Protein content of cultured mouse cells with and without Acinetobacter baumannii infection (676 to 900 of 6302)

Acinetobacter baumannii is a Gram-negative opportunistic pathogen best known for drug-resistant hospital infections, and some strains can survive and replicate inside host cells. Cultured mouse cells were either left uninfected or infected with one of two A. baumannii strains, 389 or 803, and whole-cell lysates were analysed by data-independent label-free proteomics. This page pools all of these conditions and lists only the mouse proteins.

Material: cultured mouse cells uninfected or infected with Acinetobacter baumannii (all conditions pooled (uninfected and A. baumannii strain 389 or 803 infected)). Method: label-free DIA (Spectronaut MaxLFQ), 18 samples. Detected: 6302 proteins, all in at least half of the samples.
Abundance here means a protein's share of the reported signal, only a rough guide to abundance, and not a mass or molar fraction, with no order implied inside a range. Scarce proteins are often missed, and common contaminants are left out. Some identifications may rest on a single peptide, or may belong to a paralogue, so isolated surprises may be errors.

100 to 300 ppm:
• Aacs Acetoacetyl-CoA synthetase
• Abcb6 ATP-binding cassette sub-family B member 6
• Abhd12 Lysophosphatidylserine lipase ABHD12
• Acadm Medium-chain specific acyl-CoA dehydrogenase, mitochondrial
• Aco1 Cytoplasmic aconitate hydratase
• Actl6a Actin-like protein 6A
• Acy1 Aminoacylase-1
• Ago2 Protein argonaute-2
• Agps Alkyldihydroxyacetonephosphate synthase, peroxisomal
• Ak2 Adenylate kinase 2, mitochondrial
• Akr1e2 1,5-anhydro-D-fructose reductase
• Anp32e Acidic leucine-rich nuclear phosphoprotein 32 family member E
• Anxa6 Annexin
• Anxa7 Annexin A7
• Ap2a1 AP-2 complex subunit alpha-1
• Ap2m1 AP-2 complex subunit mu
• Api5 Apoptosis inhibitor 5
• Arf4 ADP-ribosylation factor 4
• Arhgef1 Rho guanine nucleotide exchange factor (GEF) 1
• Arhgef2 Rho guanine nucleotide exchange factor 2
• Asph Aspartyl/asparaginyl beta-hydroxylase
• Ass1 Argininosuccinate synthase
• Atp2a2 Sarcoplasmic/endoplasmic reticulum calcium ATPase 2
• Atp2a3 Sarcoplasmic/endoplasmic reticulum calcium ATPase 3
• Atp6v1c1 V-type proton ATPase subunit C 1
• Atp6v1h V-type proton ATPase subunit H
• B2m Beta-2-microglobulin
• Blmh Bleomycin hydrolase
• Btf3 Transcription factor BTF3
• Bub3 Mitotic checkpoint protein BUB3
• Bzw1 eIF5-mimic protein 2
• Caprin1 Caprin-1
• Cars1 Cysteine--tRNA ligase, cytoplasmic
• Cat Catalase
• Clta Clathrin light chain A
• Copb1 Coatomer subunit beta
• Copg1 Coatomer subunit gamma-1
• Cox5a Cytochrome c oxidase subunit 5A, mitochondrial
• Cox6a1 Cytochrome c oxidase subunit 6A1, mitochondrial
• Cpne1 Copine-1
• Cse1l Exportin-2
• Dcps m7GpppX diphosphatase
• Dctn2 Dynactin subunit 2
• Ddb1 DNA damage-binding protein 1
• Ddx3y ATP-dependent RNA helicase DDX3Y
• Ddx6 Probable ATP-dependent RNA helicase DDX6
• Dek Protein DEK
• Dhfr Dihydrofolate reductase
• Dnmt1 DNA (cytosine-5)-methyltransferase 1
• Dusp3 Dual specificity protein phosphatase 3
• Eci1 Enoyl-CoA delta isomerase 1, mitochondrial
• Eif3d Eukaryotic translation initiation factor 3 subunit D
• Eif3e Eukaryotic translation initiation factor 3 subunit E
• Eif3g Eukaryotic translation initiation factor 3 subunit G
• Eif3k Eukaryotic translation initiation factor 3 subunit K
• Eif4e Eukaryotic translation initiation factor 4E
• Eif4g1 Eukaryotic translation initiation factor 4, gamma 1
• Eif5 Eukaryotic translation initiation factor 5
• Ero1a ERO1-like protein alpha
• Farsa Phenylalanine--tRNA ligase alpha subunit
• Farsb Phenylalanine--tRNA ligase beta subunit
• Fcgr2 Low affinity immunoglobulin gamma Fc region receptor II
• Fkbp2 Peptidyl-prolyl cis-trans isomerase FKBP2
• Flii Protein flightless-1 homolog
• Fubp1 Far upstream element-binding protein 1
• Galk1 Galactokinase
• Gatm Glycine amidinotransferase, mitochondrial
• Get3 ATPase GET3
• Glb1 Beta-galactosidase
• Glrx5 Glutaredoxin-related protein 5, mitochondrial
• Gmps GMP synthase [glutamine-hydrolyzing]
• Gnb1 Guanine nucleotide-binding protein G(I)/G(S)/G(T) subunit beta-1
• Gnpda1 Glucosamine-6-phosphate deaminase 1
• Grn Progranulin
• Gsr Glutathione reductase, mitochondrial
• Hadh Hydroxyacyl-coenzyme A dehydrogenase, mitochondrial
• Hadhb Trifunctional enzyme subunit beta, mitochondrial
• Hdac2 Histone deacetylase 2
• Hk1 Hexokinase-1
• Hmox1 Heme oxygenase 1
• Hnrnpul2 Heterogeneous nuclear ribonucleoprotein U-like protein 2
• Hp1bp3 Heterochromatin protein 1-binding protein 3
• Iars1 Isoleucine--tRNA ligase, cytoplasmic
• Icam1 Intercellular adhesion molecule 1
• Idh3b Isocitrate dehydrogenase
• Idi1 Isopentenyl-diphosphate Delta-isomerase 1
• Ifi30 Gamma-interferon-inducible lysosomal thiol reductase
• Inppl1 Phosphatidylinositol 3,4,5-trisphosphate 5-phosphatase 2
• Ipo5 Importin-5
• Ipo9 Importin-9
• Itga5 Integrin alpha-5
• Itgb1 Integrin beta-1
• Kars1 Lysine--tRNA ligase
• Kif5b Kinesin-1 heavy chain
• Lamp1 Lysosome-associated membrane glycoprotein 1
• Lap3 Cytosol aminopeptidase
• Lman1 Protein ERGIC-53
• Lmnb2 Lamin-B2
• Lnpep Leucyl-cystinyl aminopeptidase
• Lonp1 Lon protease homolog, mitochondrial
• Lpxn Leupaxin
• Lrpap1 Alpha-2-macroglobulin receptor-associated protein
• Macroh2a1 Core histone macro-H2A.1
• Manf Mesencephalic astrocyte-derived neurotrophic factor
• Mapk3 Mitogen-activated protein kinase 3
• Marcksl1 MARCKS-related protein
• Mars1 Methionine--tRNA ligase, cytoplasmic
• Mmp12 Macrophage metalloelastase
• Mocs3 Adenylyltransferase and sulfurtransferase MOCS3
• Mogs Mannosyl-oligosaccharide glucosidase
• Mpp1 55 kDa erythrocyte membrane protein
• Mrpl12 Large ribosomal subunit protein bL12m
• Mrto4 mRNA turnover protein 4 homolog
• Mtdh Protein LYRIC
• Mthfd1l Monofunctional C1-tetrahydrofolate synthase, mitochondrial
• Mtpn Myotrophin
• Myg1 MYG1 exonuclease
• Myo1e Unconventional myosin-Ie
• Nampt Nicotinamide phosphoribosyltransferase
• Nans N-acetylneuraminate-9-phosphate synthase
• Nceh1 Neutral cholesterol ester hydrolase 1
• Ncf1 Neutrophil cytosol factor 1
• Ndrg1 Protein NDRG1
• Ndufb10 NADH dehydrogenase [ubiquinone] 1 beta subcomplex subunit 10
• Ndufv2 NADH dehydrogenase [ubiquinone] flavoprotein 2, mitochondrial
• Nedd8 Ubiquitin-like protein NEDD8
• Nlrp3 NACHT, LRR and PYD domains-containing protein 3
• Nolc1 Nucleolar and coiled-body phosphoprotein 1
• Nop2 NOP2 nucleolar protein
• Nop58 Nucleolar protein 58
• Nsun2 RNA cytosine C(5)-methyltransferase NSUN2
• Nudt21 Cleavage and polyadenylation specificity factor subunit 5
• Nup188 Nucleoporin NUP188
• Ogdh 2-oxoglutarate dehydrogenase complex component E1
• Otub1 Ubiquitin thioesterase OTUB1
• Oxct1 Succinyl-CoA:3-ketoacid coenzyme A transferase 1, mitochondrial
• Pafah1b1 Platelet-activating factor acetylhydrolase IB subunit beta
• Pafah1b2 Platelet-activating factor acetylhydrolase IB subunit alpha2
• Pbdc1 Protein PBDC1
• Pdap1 28 kDa heat- and acid-stable phosphoprotein
• Pdha1 Pyruvate dehydrogenase E1 component subunit alpha, somatic form, mitochondrial
• Pdxk Pyridoxal kinase
• Pfas Phosphoribosylformylglycinamidine synthase
• Pfdn1 Prefoldin subunit 1
• Pfdn2 Prefoldin subunit 2
• Pfkl ATP-dependent 6-phosphofructokinase, liver type
• Pfkm ATP-dependent 6-phosphofructokinase, muscle type
• Pls3 Plastin-3
• Polr2b DNA-directed RNA polymerase II subunit RPB2
• Ppa1 Inorganic pyrophosphatase
• Ppp1r7 Protein phosphatase 1 regulatory subunit 7
• Prkcd Protein kinase C delta type
• Psmb4 Proteasome subunit beta type-4
• Psmc4 26S proteasome regulatory subunit 6B
• Psmc5 26S proteasome regulatory subunit 8
• Psmd13 26S proteasome non-ATPase regulatory subunit 13
• Psmd2 26S proteasome non-ATPase regulatory subunit 2
• Psmd3 26S proteasome non-ATPase regulatory subunit 3
• Psmd7 26S proteasome non-ATPase regulatory subunit 7
• Ptges3 Prostaglandin E synthase 3
• Ptgs2 Prostaglandin G/H synthase 2
• Ptpa Serine/threonine-protein phosphatase 2A activator
• Qars1 Glutamine--tRNA ligase
• Qki KH domain-containing RNA-binding protein QKI
• Rab10 Ras-related protein Rab-10
• Rab27a Ras-related protein Rab-27A
• Rab2b Ras-related protein Rab-2B
• Rab8a Ras-related protein Rab-8A
• Rbm14 RNA-binding protein 14
• Rbm3 RNA-binding protein 3
• Rcc1 Regulator of chromosome condensation
• Rheb GTP-binding protein Rheb
• Rhog Rho-related GTP-binding protein RhoG
• Rnf213 E3 ubiquitin-protein ligase RNF213
• Rnps1 RNA-binding protein with serine-rich domain 1
• Rpl39 Large ribosomal subunit protein eL39
• Rps15 Small ribosomal subunit protein uS19
• Rps27a Ubiquitin-ribosomal protein eS31 fusion protein
• Rrbp1 Ribosome-binding protein 1
• Rttn Rotatin
• Sar1a SAR1 gene homolog A (S. cerevisiae)
• Scp2 Sterol carrier protein 2
• Scpep1 Retinoid-inducible serine carboxypeptidase
• Sdha Succinate dehydrogenase [ubiquinone] flavoprotein subunit, mitochondrial
• Sec22b Vesicle-trafficking protein SEC22b
• Sec23b Protein transport protein Sec23B
• Sec24b Sec24 related gene family, member B (S. cerevisiae)
• Septin7 Septin-7
• Sfxn1 Sideroflexin-1
• Skp1 S-phase kinase-associated protein 1
• Slc25a3 Solute carrier family 25 member 3
• Slc37a2 Glucose-6-phosphate exchanger SLC37A2
• Snrpg Small nuclear ribonucleoprotein G
• Spr Sepiapterin reductase
• Srm Spermidine synthase
• Ssr3 Translocon-associated protein subunit gamma
• Ssrp1 FACT complex subunit SSRP1
• Stx7 Syntaxin-7
• Suclg1 Succinate--CoA ligase [ADP/GDP-forming] subunit alpha, mitochondrial
• Suclg2 Succinate--CoA ligase [GDP-forming] subunit beta, mitochondrial
• Swap70 Switch-associated protein 70
• Tcea1 Transcription elongation factor A protein 1
• Tfrc Transferrin receptor protein 1
• Timm13 Mitochondrial import inner membrane translocase subunit Tim13
• Tmed10 Transmembrane emp24 domain-containing protein 10
• Tmsb10 Thymosin beta-10
• Tnpo1 Transportin-1
• Tomm34 Mitochondrial import receptor subunit TOM34
• Top2a DNA topoisomerase 2-alpha
• Tsn Translin
• Tubb2a Tubulin beta-2A chain
• Twf2 Twinfilin-2
• Ube2k Ubiquitin-conjugating enzyme E2 K
• Uchl5 Ubiquitin carboxyl-terminal hydrolase isozyme L5
• Umps Uridine 5'-monophosphate synthase
• Uqcrfs1 Cytochrome b-c1 complex subunit Rieske, mitochondrial
• Usp10 Ubiquitin carboxyl-terminal hydrolase 10
• Vasp Vasodilator-stimulated phosphoprotein
• Vps4b Vacuolar protein sorting-associated protein 4B
• Wars1 Tryptophan--tRNA ligase, cytoplasmic
• Wasf2 Actin-binding protein WASF2
• Xdh Xanthine dehydrogenase/oxidase
• Xpo1 Exportin-1
• Yars Tyrosine--tRNA ligase
• Zw10 Centromere/kinetochore protein zw10 homolog